## miR-34a mimic with abasic residues at positions 13–14 versus control siRNA in human HEK293T cells

HEK293T cells were transfected either with a miR-34a mimic whose nucleotides 13 and 14 carry abasic modifications or with a non-targeting control siRNA, then harvested after 48 hours for whole-cell proteomics. The abasic sites remove the bases at those positions. This leaves seed pairing intact but prevents supplementary pairing to the target messenger RNA in that region.

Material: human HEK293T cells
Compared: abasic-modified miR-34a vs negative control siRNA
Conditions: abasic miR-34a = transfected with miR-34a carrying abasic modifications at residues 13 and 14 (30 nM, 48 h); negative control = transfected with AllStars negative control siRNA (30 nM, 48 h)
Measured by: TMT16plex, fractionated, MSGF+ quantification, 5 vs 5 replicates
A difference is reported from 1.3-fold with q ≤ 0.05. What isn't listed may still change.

Of 8874 proteins compared, 130 were higher and 226 lower in “abasic miR-34a” than in “negative control”.

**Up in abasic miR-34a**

| Gene | Accession | Fold | Same direction in | q |
| --- | --- | --- | --- | --- |
| TUBB8 | Q3ZCM7 | 2.4x | 5/5 | 0.0008 |
| HSPH1 | Q92598 | 2.3x | 5/5 | 2e-05 |
| ERVK3-1 | A0A0U1RQS5 | 2.3x | 5/5 | 2e-05 |
| SLC16A3 | J3QSC3 | 2.1x | 5/5 | 0.002 |
| EIF2B4 | Q9UI10 | 2.1x | 5/5 | 0.0002 |
| ACTN1 | P12814 | 2.1x | 5/5 | 0.0001 |
| UBTD2 | Q8WUN7 | 2x | 5/5 | 0.0002 |
| EIF1 | P41567 | 2x | 5/5 | 4e-06 |
| RBX1 | P62877 | 2x | 5/5 | 0.0001 |
| MT-CO1 | P00395 | 1.9x | 5/5 | 3e-05 |
| HOXA5 | P20719 | 1.9x | 5/5 | 1e-07 |
| MDK | E9PPJ5 | 1.9x | 5/5 | 0.0001 |
| CNBP | P62633 | 1.9x | 5/5 | 0.0009 |
| IMPDH2 | E7ETK5 | 1.9x | 5/5 | 4e-08 |
| EIF1B | O60739 | 1.8x | 5/5 | 3e-05 |
| TUSC3 | D6RDV0 | 1.8x | 5/5 | 2e-08 |
| DNAI3 | E9PLK2 | 1.7x | 5/5 | 1e-08 |
| PANK3 | Q9H999 | 1.7x | 5/5 | 0.0001 |
| USP9X | A0A994J4R6 | 1.7x | 5/5 | 4e-05 |
| DBNL | Q9UJU6 | 1.7x | 5/5 | 0.05 |
| NAA15 | Q9BXJ9 | 1.7x | 5/5 | 0.001 |
| COX6B1 | P14854 | 1.7x | 5/5 | 0.0002 |
| MT-ND3 | P03897 | 1.6x | 5/5 | 0.0001 |
| ANLN | Q9NQW6 | 1.6x | 5/5 | 1e-07 |
| SPATA2L | Q8IUW3 | 1.6x | 5/5 | 2e-08 |
| WDR47 | O94967 | 1.6x | 5/5 | 7e-06 |
| CHCHD2 | Q9Y6H1 | 1.6x | 5/5 | 6e-05 |
| PDE4D | A0A1B0GW84 | 1.6x | 5/5 | 2e-08 |
| NFIB | Q5VW30 | 1.6x | 5/5 | 2e-07 |
| PROCR | A0A0U1RQQ4 | 1.6x | 5/5 | 0.0006 |
| OSCP1 | Q8WVF1 | 1.6x | 5/5 | 2e-08 |
| COA5 | B9A057 | 1.6x | 5/5 | 0.0007 |
| GPR180 | Q86V85 | 1.6x | 5/5 | 0.0001 |
| GNB4 | Q9HAV0 | 1.6x | 5/5 | 0.002 |
| PLAT | P00750 | 1.6x | 5/5 | 3e-07 |
| GNB1 | P62873 | 1.5x | 5/5 | 0.0001 |
| DYNLT3 | P51808 | 1.5x | 5/5 | 8e-05 |
| FCGRT | P55899 | 1.5x | 5/5 | 2e-07 |
| EHBP1L1 | Q8N3D4 | 1.5x | 5/5 | 2e-07 |
| RNF149 | Q8NC42 | 1.5x | 5/5 | 3e-07 |
| ZBTB41 | Q5SVQ8 | 1.5x | 5/5 | 1e-06 |
| SRSF11 | Q05519 | 1.5x | 5/5 | 0.05 |
| CXCR4 | A0A8Q3WLL1 | 1.5x | 5/5 | 0.001 |
| MORC3 | Q14149 | 1.5x | 5/5 | 8e-08 |
| ODAD4 | Q96NG3 | 1.5x | 5/5 | 7e-08 |
| WDR54 | Q9H977 | 1.5x | 5/5 | 1e-07 |
| BTBD8 | E9PEZ5 | 1.4x | 5/5 | 1e-07 |
| RCHY1 | Q96PM5 | 1.4x | 5/5 | 0.002 |
| SEPTIN10 | E7EW69 | 1.4x | 5/5 | 1e-07 |
| COX17 | Q14061 | 1.4x | 5/5 | 4e-05 |
| TMEM175 | Q9BSA9 | 1.4x | 5/5 | 0.0004 |
| NGEF | Q8N5V2 | 1.4x | 5/5 | 1e-07 |
| TM2D3 | H0YNS4 | 1.4x | 5/5 | 3e-05 |
| RAB23 | Q9ULC3 | 1.4x | 5/5 | 1e-07 |
| C18orf32 | Q8TCD1 | 1.4x | 5/5 | 9e-05 |
| HNRNPC | B4DY08 | 1.4x | 5/5 | 8e-05 |
| NDUFAB1 | O14561 | 1.4x | 5/5 | 5e-05 |
| CDKN1A | P38936 | 1.4x | 5/5 | 2e-05 |
| PALM | O75781 | 1.4x | 5/5 | 7e-07 |
| TECPR2 | O15040 | 1.4x | 5/5 | 1e-07 |
| EDEM1 | Q92611 | 1.4x | 5/5 | 2e-07 |
| KPNA5 | A0A8V8TLL2 | 1.4x | 5/5 | 7e-06 |
| MZT1 | Q08AG7 | 1.4x | 5/5 | 8e-05 |
| TCTN2 | A0A7P0TAX5 | 1.4x | 5/5 | 9e-07 |
| CYLD | Q9NQC7 | 1.4x | 5/5 | 2e-07 |
| ZNF367 | Q7RTV3 | 1.4x | 5/5 | 2e-07 |
| WASF3 | Q9UPY6 | 1.4x | 5/5 | 2e-07 |
| RBKS | Q9H477 | 1.4x | 5/5 | 5e-07 |
| LIAT1 | Q6ZQX7 | 1.4x | 5/5 | 9e-07 |
| RABL2A | Q9UBK7 | 1.4x | 5/5 | 2e-07 |
| FAM114A1 | Q8IWE2 | 1.4x | 5/5 | 2e-07 |
| MYBL1 | P10243 | 1.4x | 5/5 | 2e-07 |
| KLC3 | Q6P597 | 1.4x | 5/5 | 4e-07 |
| FBXW9 | Q5XUX1 | 1.4x | 5/5 | 2e-07 |
| SLC38A2 | Q96QD8 | 1.4x | 5/5 | 2e-07 |
| AP1B1 | Q10567 | 1.4x | 5/5 | 0.0009 |
| CHD9 | Q3L8U1 | 1.4x | 5/5 | 2e-07 |
| KIF3A | Q9Y496 | 1.4x | 5/5 | 2e-07 |
| NCDN | Q9UBB6 | 1.4x | 5/5 | 0.0003 |
| NEK7 | Q8TDX7 | 1.4x | 5/5 | 1e-06 |
| LGALS3BP | Q08380 | 1.4x | 5/5 | 2e-07 |
| TMEM59 | Q9BXS4 | 1.4x | 5/5 | 2e-07 |
| SPRY2 | O43597 | 1.4x | 5/5 | 3e-06 |
| EEF1A1 | P68104 | 1.4x | 5/5 | 0.0002 |
| DLGAP5 | Q15398 | 1.4x | 5/5 | 5e-07 |
| SVBP | Q8N300 | 1.4x | 5/5 | 0.0002 |
| GON7 | Q9BXV9 | 1.4x | 5/5 | 1e-06 |
| IQCD | Q96DY2 | 1.4x | 5/5 | 3e-07 |
| MEX3B | Q6ZN04 | 1.4x | 5/5 | 5e-06 |
| FZD6 | O60353 | 1.4x | 5/5 | 1e-06 |
| ROPN1L | Q96C74 | 1.4x | 5/5 | 1e-06 |
| RAB3A | P20336 | 1.4x | 5/5 | 4e-07 |
| ARMC9 | Q7Z3E5 | 1.4x | 5/5 | 4e-07 |
| LGALS1 | P09382 | 1.4x | 5/5 | 4e-07 |
| FBXL8 | Q96CD0 | 1.3x | 5/5 | 1e-05 |
| MAP3K15 | Q6ZN16 | 1.3x | 5/5 | 4e-07 |
| ZNF616 | Q08AN1 | 1.3x | 5/5 | 8e-05 |
| BBX | Q8WY36 | 1.3x | 5/5 | 3e-07 |
| LIN37 | Q96GY3 | 1.3x | 5/5 | 7e-05 |
| DPCD | Q9BVM2 | 1.3x | 5/5 | 6e-07 |
| P4HB | H7BZ94 | 1.3x | 5/5 | 3e-05 |
| UQCRH | P07919 | 1.3x | 5/5 | 1e-05 |
| BCKDHB | P21953 | 1.3x | 5/5 | 0.002 |
| CSGALNACT2 | Q8N6G5 | 1.3x | 5/5 | 2e-06 |
| HSPB1 | P04792 | 1.3x | 5/5 | 6e-07 |
| SEPTIN8 | A6NFQ9 | 1.3x | 5/5 | 5e-06 |
| ZBTB7A | O95365 | 1.3x | 5/5 | 2e-05 |
| TBPL1 | P62380 | 1.3x | 5/5 | 1e-06 |
| GNPNAT1 | Q96EK6 | 1.3x | 5/5 | 7e-07 |
| H2AC18 | Q6FI13 | 1.3x | 5/5 | 0.004 |
| TCEAL8 | Q8IYN2 | 1.3x | 5/5 | 9e-07 |
| LZTFL1 | Q9NQ48 | 1.3x | 5/5 | 7e-07 |
| PRIMPOL | Q96LW4 | 1.3x | 5/5 | 5e-07 |
| MAPRE3 | Q9UPY8 | 1.3x | 5/5 | 6e-07 |
| PCBP4 | C9J0A4 | 1.3x | 5/5 | 6e-05 |
| GET1-SH3BGR | A0A3B3ITX9 | 1.3x | 5/5 | 0.0002 |
| CCDC186 | Q7Z3E2 | 1.3x | 5/5 | 8e-07 |
| IFT88 | Q13099 | 1.3x | 5/5 | 6e-07 |
| SS18 | J3QSB3 | 1.3x | 5/5 | 0.0009 |
| STRN3 | Q13033 | 1.3x | 5/5 | 8e-07 |
| NEK2 | P51955 | 1.3x | 5/5 | 8e-07 |
| ILRUN | Q5TH58 | 1.3x | 5/5 | 0.0002 |
| KDELR1 | P24390 | 1.3x | 5/5 | 0.03 |
| IFT56 | A0AVF1 | 1.3x | 5/5 | 8e-07 |
| CAMSAP2 | Q08AD1 | 1.3x | 5/5 | 8e-07 |
| BRCC3 | P46736 | 1.3x | 5/5 | 0.003 |
| MYL6 | P60660 | 1.3x | 5/5 | 0.001 |
| SLC7A11 | Q9UPY5 | 1.3x | 5/5 | 2e-06 |
| DNAAF8 | Q8IYS4 | 1.3x | 5/5 | 2e-05 |
| POTEI | P0CG38 | 1.3x | 5/5 | 9e-05 |

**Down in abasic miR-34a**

| Gene | Accession | Fold | Same direction in | q |
| --- | --- | --- | --- | --- |
| KIF17 | A0A0A0MRS8 | 2.2x | 5/5 | 2e-08 |
| FAM76A | Q8TAV0 | 2.2x | 5/5 | 6e-09 |
| SLC29A1 | Q99808 | 2.2x | 5/5 | 2e-09 |
| CDK6 | Q00534 | 2.2x | 5/5 | 2e-09 |
| SYT1 | P21579 | 2.1x | 5/5 | 4e-09 |
| CELSR3 | Q9NYQ7 | 1.9x | 5/5 | 2e-08 |
| E2F5 | C9JYE9 | 1.9x | 5/5 | 7e-08 |
| TMED8 | Q6PL24 | 1.9x | 5/5 | 4e-09 |
| GNAO1 | P09471 | 1.9x | 5/5 | 4e-09 |
| CRTC2 | Q53ET0 | 1.9x | 5/5 | 4e-08 |
| RTL8C | A6ZKI3 | 1.9x | 5/5 | 2e-07 |
| RDH11 | Q8TC12 | 1.8x | 5/5 | 2e-08 |
| FBXO46 | Q6PJ61 | 1.8x | 5/5 | 2e-08 |
| FKBP1B | P68106 | 1.8x | 5/5 | 6e-09 |
| SCD5 | Q86SK9 | 1.8x | 5/5 | 4e-08 |
| TK1 | P04183 | 1.8x | 5/5 | 2e-06 |
| CHST12 | Q9NRB3 | 1.8x | 5/5 | 1e-08 |
| EFNB1 | P98172 | 1.8x | 5/5 | 4e-08 |
| H0YC42 | H0YC42 | 1.8x | 5/5 | 2e-08 |
| TFCP2L1 | Q9NZI6 | 1.7x | 5/5 | 9e-08 |
| TUFT1 | A6PVU8 | 1.7x | 5/5 | 1e-08 |
| CTDSP1 | H7C270 | 1.7x | 5/5 | 1e-08 |
| SHKBP1 | M0R2P6 | 1.7x | 5/5 | 8e-08 |
| ATG9A | Q7Z3C6 | 1.7x | 5/5 | 1e-08 |
| DPYSL4 | O14531 | 1.7x | 5/5 | 2e-08 |
| FOXP1 | G5E965 | 1.7x | 5/5 | 1e-08 |
| INPP5K | C9JZB0 | 1.7x | 5/5 | 1e-08 |
| FOXJ2 | Q9P0K8 | 1.7x | 5/5 | 1e-08 |
| MET | P08581 | 1.7x | 5/5 | 6e-08 |
| SPTBN2 | O15020 | 1.7x | 5/5 | 3e-05 |
| HOXC8 | P31273 | 1.7x | 5/5 | 1e-07 |
| WNK2 | E9PCD1 | 1.7x | 5/5 | 2e-08 |
| VPS37B | Q9H9H4 | 1.6x | 5/5 | 2e-08 |
| CTDSPL | O15194 | 1.6x | 5/5 | 1e-06 |
| ITGA6 | P23229 | 1.6x | 5/5 | 1e-07 |
| CASP2 | P42575 | 1.6x | 5/5 | 2e-08 |
| JPH1 | Q9HDC5 | 1.6x | 5/5 | 2e-08 |
| NAV1 | A0A0A0MRJ3 | 1.6x | 5/5 | 2e-08 |
| MAP3K21 | Q5TCX8 | 1.6x | 5/5 | 6e-08 |
| TGIF2 | Q9GZN2 | 1.6x | 5/5 | 5e-07 |
| UQCC6 | Q69YU5 | 1.6x | 5/5 | 6e-08 |
| ARHGAP1 | Q07960 | 1.6x | 5/5 | 2e-08 |
| GPR50 | Q13585 | 1.6x | 5/5 | 1e-05 |
| NUP210 | Q8TEM1 | 1.6x | 5/5 | 2e-08 |
| SNX12 | Q9UMY4 | 1.6x | 5/5 | 2e-08 |
| ZHX2 | Q9Y6X8 | 1.6x | 5/5 | 2e-08 |
| HMGN4 | O00479 | 1.6x | 5/5 | 2e-08 |
| ARG2 | P78540 | 1.6x | 5/5 | 2e-08 |
| CASKIN2 | Q8WXE0 | 1.6x | 5/5 | 4e-08 |
| PPP2R3A | Q06190 | 1.6x | 5/5 | 2e-07 |
| GAP43 | P17677 | 1.6x | 5/5 | 2e-08 |
| FLOT2 | Q14254 | 1.5x | 5/5 | 3e-08 |
| JARID2 | Q92833 | 1.5x | 5/5 | 3e-08 |
| MTMR10 | Q9NXD2 | 1.5x | 5/5 | 3e-08 |
| FBXO10 | Q9UK96 | 1.5x | 5/5 | 3e-08 |
| VAMP2 | P63027 | 1.5x | 5/5 | 4e-08 |
| ANKRD52 | Q8NB46 | 1.5x | 5/5 | 4e-08 |
| NRN1 | A0A087WWT2 | 1.5x | 5/5 | 2e-07 |
| RARG | P13631 | 1.5x | 5/5 | 9e-08 |
| UBXN2B | Q14CS0 | 1.5x | 5/5 | 4e-08 |
| ALG13 | Q9NP73 | 1.5x | 5/5 | 6e-08 |
| JUND | P17535 | 1.5x | 5/5 | 2e-07 |
| CNTNAP1 | P78357 | 1.5x | 5/5 | 5e-07 |
| UBN2 | Q6ZU65 | 1.5x | 5/5 | 6e-08 |
| BAZ2A | J3KPG5 | 1.5x | 5/5 | 7e-08 |
| FAM171A1 | Q5VUB5 | 1.5x | 5/5 | 1e-07 |
| SLC44A2 | Q8IWA5 | 1.5x | 5/5 | 6e-07 |
| SLC35A4 | L0R6Q1 | 1.5x | 5/5 | 8e-08 |
| AKAP13 | Q12802 | 1.5x | 5/5 | 9e-08 |
| ULBP2 | Q9BZM5 | 1.5x | 5/5 | 2e-07 |
| TMEM164 | Q9H617 | 1.5x | 5/5 | 1e-07 |
| CDK4 | P11802 | 1.4x | 5/5 | 1e-07 |
| AP3B2 | A0A590UJ60 | 1.4x | 5/5 | 1e-07 |
| MIDEAS | A0A1C7CYX1 | 1.4x | 5/5 | 1e-07 |
| PABPC5 | Q96DU9 | 1.4x | 5/5 | 6e-05 |
| AAGAB | Q6PD74 | 1.4x | 5/5 | 1e-07 |
| HLA-F | P30511 | 1.4x | 5/5 | 3e-07 |
| BATF3 | Q9NR55 | 1.4x | 5/5 | 3e-07 |
| MMP15 | P51511 | 1.4x | 5/5 | 1e-05 |
| MAP3K3 | J3KRN4 | 1.4x | 5/5 | 1e-07 |
| RPAP1 | Q9BWH6 | 1.4x | 5/5 | 1e-07 |
| LMAN2L | Q9H0V9 | 1.4x | 5/5 | 1e-07 |
| LRRC8D | Q7L1W4 | 1.4x | 5/5 | 2e-07 |
| IGSF3 | O75054 | 1.4x | 5/5 | 1e-07 |
| RRAS | P10301 | 1.4x | 5/5 | 1e-07 |
| FEM1A | Q9BSK4 | 1.4x | 5/5 | 1e-07 |
| NAGPA | K7EPH3 | 1.4x | 5/5 | 2e-07 |
| TFDP2 | Q14188 | 1.4x | 5/5 | 2e-07 |
| LRRC40 | Q9H9A6 | 1.4x | 5/5 | 1e-07 |
| HOXA13 | P31271 | 1.4x | 5/5 | 5e-05 |
| RGS17 | Q9UGC6 | 1.4x | 5/5 | 1e-07 |
| MRTFA | Q969V6 | 1.4x | 5/5 | 4e-07 |
| TMSB10 | P63313 | 1.4x | 5/5 | 6e-06 |
| SDC1 | P18827 | 1.4x | 5/5 | 1e-06 |
| NDRG1 | Q92597 | 1.4x | 5/5 | 4e-06 |
| TBC1D2 | Q9BYX2 | 1.4x | 5/5 | 2e-07 |
| DNAJC24 | Q6P3W2 | 1.4x | 5/5 | 2e-07 |
| RGS7 | A0A8I5KR27 | 1.4x | 5/5 | 3e-07 |
| FLOT1 | O75955 | 1.4x | 5/5 | 2e-07 |
| CERS6 | Q6ZMG9 | 1.4x | 5/5 | 2e-07 |
| PTPRU | Q92729 | 1.4x | 5/5 | 5e-07 |
| ASIC1 | F8VSK4 | 1.4x | 5/5 | 2e-07 |
| IMPDH1 | P20839 | 1.4x | 5/5 | 2e-07 |
| MAP2K1 | Q02750 | 1.4x | 5/5 | 2e-07 |
| TNIP2 | D6RGJ2 | 1.4x | 5/5 | 2e-07 |
| CPLX1 | D6RAG3 | 1.4x | 5/5 | 3e-07 |
| SEPTIN3 | Q9UH03 | 1.4x | 5/5 | 2e-07 |
| HLA-DQB1 | P01920 | 1.4x | 5/5 | 4e-07 |
| NR6A1 | Q15406 | 1.4x | 5/5 | 3e-07 |
| FAM219A | A0A0A0MRW1 | 1.4x | 5/5 | 2e-07 |
| FOXO3 | O43524 | 1.4x | 5/5 | 2e-07 |
| SUCO | Q9UBS9 | 1.4x | 5/5 | 2e-07 |
| NEFL | P07196 | 1.4x | 5/5 | 2e-07 |
| NOTCH2 | Q04721 | 1.4x | 5/5 | 7e-07 |
| GINS3 | Q9BRX5 | 1.4x | 5/5 | 2e-07 |
| CRMP1 | E9PD68 | 1.4x | 5/5 | 2e-07 |
| MTCL2 | O94964 | 1.4x | 5/5 | 2e-07 |
| TIGD1 | Q96MW7 | 1.4x | 5/5 | 3e-07 |
| HMBOX1 | H0YLF2 | 1.4x | 5/5 | 4e-07 |
| INA | Q16352 | 1.4x | 5/5 | 3e-07 |
| PRKCQ | Q04759 | 1.4x | 5/5 | 3e-07 |
| NACC1 | Q96RE7 | 1.4x | 5/5 | 3e-07 |
| UBOX5 | O94941 | 1.4x | 5/5 | 3e-07 |
| DEPTOR | Q8TB45 | 1.4x | 5/5 | 2e-06 |
| CRIP2 | P52943 | 1.4x | 5/5 | 3e-07 |
| B4GALNT1 | Q00973 | 1.4x | 5/5 | 7e-06 |
| YBX2 | Q9Y2T7 | 1.4x | 5/5 | 0.0002 |
| RAB3B | P20337 | 1.4x | 5/5 | 3e-07 |
| CYRIB | Q9NUQ9 | 1.4x | 5/5 | 3e-07 |
| CD109 | Q6YHK3 | 1.4x | 5/5 | 6e-07 |
| STAT2 | A0A494C164 | 1.4x | 5/5 | 4e-06 |
| ATF7 | P17544 | 1.4x | 5/5 | 3e-07 |
| MTMR9 | Q96QG7 | 1.4x | 5/5 | 3e-07 |
| TRIM14 | Q14142 | 1.4x | 5/5 | 2e-05 |
| ARAF | P10398 | 1.4x | 5/5 | 3e-06 |
| SLC27A4 | Q6P1M0 | 1.4x | 5/5 | 3e-07 |
| HDAC1 | Q13547 | 1.4x | 5/5 | 3e-07 |
| PEAK1 | Q9H792 | 1.4x | 5/5 | 3e-07 |
| TSEN15 | Q8WW01 | 1.4x | 5/5 | 3e-07 |
| DMWD | G5E9A7 | 1.4x | 5/5 | 3e-07 |
| CNNM3 | Q8NE01 | 1.4x | 5/5 | 3e-07 |
| GMNN | E2QRF9 | 1.4x | 5/5 | 3e-07 |
| AMOT | Q4VCS5 | 1.4x | 5/5 | 1e-06 |
| SYP | H7C4W3 | 1.4x | 5/5 | 3e-07 |
| KMT2B | A0A669KBI7 | 1.4x | 5/5 | 3e-07 |
| SURF4 | Q5T8U5 | 1.4x | 5/5 | 3e-07 |
| FBH1 | F6UZG9 | 1.4x | 5/5 | 1e-06 |
| RBPMS2 | Q6ZRY4 | 1.4x | 5/5 | 5e-07 |
| ELAVL2 | Q12926 | 1.4x | 5/5 | 3e-07 |
| PACS1 | Q6VY07 | 1.4x | 5/5 | 4e-07 |
| LOX | P28300 | 1.4x | 5/5 | 5e-06 |
| CAP1 | Q01518 | 1.4x | 5/5 | 3e-07 |
| EVI5L | Q96CN4 | 1.4x | 5/5 | 4e-07 |
| NOTCH3 | Q9UM47 | 1.4x | 5/5 | 3e-05 |
| FMNL2 | Q96PY5 | 1.4x | 5/5 | 3e-07 |
| PTPN18 | E7EMB8 | 1.3x | 5/5 | 1e-06 |
| TMEM109 | Q9BVC6 | 1.3x | 5/5 | 8e-07 |
| SLC35F1 | Q5T1Q4 | 1.3x | 5/5 | 2e-06 |
| RAB39A | Q14964 | 1.3x | 5/5 | 4e-07 |
| TAX1BP3 | O14907 | 1.3x | 5/5 | 3e-07 |
| CAPRIN2 | A0A8I5KRN0 | 1.3x | 5/5 | 2e-06 |
| ZNF213 | O14771 | 1.3x | 5/5 | 4e-06 |
| ELOVL2 | Q9NXB9 | 1.3x | 5/5 | 3e-07 |
| NCEH1 | Q6PIU2 | 1.3x | 5/5 | 3e-07 |
| LCLAT1 | Q6UWP7 | 1.3x | 5/5 | 4e-07 |
| NFE2L1 | Q14494 | 1.3x | 5/5 | 7e-06 |
| GOLPH3L | Q9H4A5 | 1.3x | 5/5 | 4e-07 |
| DAB2 | P98082 | 1.3x | 5/5 | 7e-07 |
| RPIA | P49247 | 1.3x | 5/5 | 6e-07 |
| PALLD | Q8WX93 | 1.3x | 5/5 | 4e-07 |
| SH3GL1 | Q99961 | 1.3x | 5/5 | 5e-07 |
| PRR3 | P79522 | 1.3x | 5/5 | 1e-06 |
| PLD2 | O14939 | 1.3x | 5/5 | 4e-07 |
| C1orf198 | Q9H425 | 1.3x | 5/5 | 5e-07 |
| SKI | P12755 | 1.3x | 5/5 | 1e-05 |
| PKMYT1 | Q99640 | 1.3x | 5/5 | 9e-07 |
| TTC19 | Q6DKK2 | 1.3x | 5/5 | 5e-07 |
| TBC1D13 | Q9NVG8 | 1.3x | 5/5 | 6e-07 |
| HGH1 | Q9BTY7 | 1.3x | 5/5 | 6e-07 |
| TCEA2 | Q15560 | 1.3x | 5/5 | 4e-06 |
| TTLL4 | E9PH58 | 1.3x | 5/5 | 6e-07 |
| RPS6KA4 | E9PJN1 | 1.3x | 5/5 | 6e-07 |
| KSR1 | Q8IVT5 | 1.3x | 5/5 | 2e-06 |
| SNAPC2 | Q13487 | 1.3x | 5/5 | 6e-07 |
| CHRAC1 | Q9NRG0 | 1.3x | 5/5 | 5e-07 |
| LPCAT3 | F5H0M4 | 1.3x | 5/5 | 6e-07 |
| CUEDC1 | J3QLQ8 | 1.3x | 5/5 | 2e-06 |
| PXDC1 | Q5TGL8 | 1.3x | 5/5 | 3e-06 |
| LAMA1 | P25391 | 1.3x | 5/5 | 5e-06 |
| DENND2B | B4DDL8 | 1.3x | 5/5 | 6e-07 |
| MTMR6 | Q9Y217 | 1.3x | 5/5 | 6e-07 |
| SZRD1 | Q7Z422 | 1.3x | 5/5 | 5e-07 |
| DDX10 | Q13206 | 1.3x | 5/5 | 6e-07 |
| ATP1A3 | P13637 | 1.3x | 5/5 | 7e-07 |
| GINS1 | A0A8Q3SJ10 | 1.3x | 5/5 | 6e-07 |
| KIT | A0A8I5KRE7 | 1.3x | 5/5 | 6e-07 |
| FGFR1 | A0A0S2Z3T4 | 1.3x | 5/5 | 1e-05 |
| STON2 | Q8WXE9 | 1.3x | 5/5 | 6e-07 |
| PLEKHA1 | Q5RGS4 | 1.3x | 5/5 | 8e-07 |
| ADI1 | Q9BV57 | 1.3x | 5/5 | 8e-07 |
| FNDC3B | Q53EP0 | 1.3x | 5/5 | 8e-07 |
| SH3BGRL2 | Q9UJC5 | 1.3x | 5/5 | 8e-07 |
| PRKCE | Q02156 | 1.3x | 5/5 | 8e-07 |
| FUT8 | Q9BYC5 | 1.3x | 5/5 | 6e-07 |
| CRTC3 | Q6UUV7 | 1.3x | 5/5 | 8e-07 |
| TRIM71 | Q2Q1W2 | 1.3x | 5/5 | 8e-07 |
| ELMO1 | Q92556 | 1.3x | 5/5 | 7e-06 |
| KIAA1217 | Q5T5P1 | 1.3x | 5/5 | 9e-07 |
| FBRSL1 | A0A7P0Z485 | 1.3x | 5/5 | 8e-07 |
| MSI1 | O43347 | 1.3x | 5/5 | 9e-07 |
| SIRT1 | Q96EB6 | 1.3x | 5/5 | 8e-07 |
| DAAM1 | Q9Y4D1 | 1.3x | 5/5 | 9e-07 |
| FHL2 | Q14192 | 1.3x | 5/5 | 9e-07 |
| TRPC4AP | Q8TEL6 | 1.3x | 5/5 | 9e-07 |
| SCRIB | Q14160 | 1.3x | 5/5 | 9e-07 |
| ALX4 | Q9H161 | 1.3x | 5/5 | 8e-07 |
| SFMBT2 | A0A804HK46 | 1.3x | 5/5 | 7e-07 |
| H1-2 | P16403 | 1.3x | 5/5 | 9e-07 |
| ABCC5 | O15440 | 1.3x | 5/5 | 1e-06 |
| FANCG | A0A8Q3WLH9 | 1.3x | 5/5 | 9e-07 |
| GSDMA | J3KRG2 | 1.3x | 4/5 | 0.03 |
| NADK | A0A0A0MR98 | 1.3x | 5/5 | 2e-06 |
| JRK | O75564 | 1.3x | 5/5 | 2e-06 |
| ABCB1 | P08183 | 1.3x | 5/5 | 1e-06 |
| AEBP2 | Q6ZN18 | 1.3x | 5/5 | 8e-07 |
| LYPLAL1 | Q5VWZ2 | 1.3x | 5/5 | 9e-07 |

The decreased proteins largely match known miR-34a targets such as CDK6, E2F5, MET, NOTCH3 and FOXP1, showing that the seed-driven activity is retained. The increased proteins are a more mixed set and are likely indirect.